## Mus musculus FXYD domain-containing ion transport regulator 3 (Fxyd3)

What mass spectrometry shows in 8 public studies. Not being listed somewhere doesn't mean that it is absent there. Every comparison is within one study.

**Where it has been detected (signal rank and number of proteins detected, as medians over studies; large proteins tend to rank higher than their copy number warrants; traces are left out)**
proximal colon; rank 2800 of 5900 (1 study)
distal colon; rank 2800 of 6000 (1 study)
intestinal epithelial cells; rank 3100 of 7300 (1 study)
Paneth cells (Mus musculus with Salmonella enterica); rank 3000 of 4600 (1 study)
stomach; rank 4100 of 8000 (2 studies, 3100 to 5000)
colon epithelial cells; rank 3500 of 5800 (2 studies, 3000 to 4000)
Paneth cells; rank 3200 of 4600 (1 study)
small intestine; rank 4100 of 6900 (1 study)

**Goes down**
treated vs untreated — proximal colon of mice — 1.6x (n=8)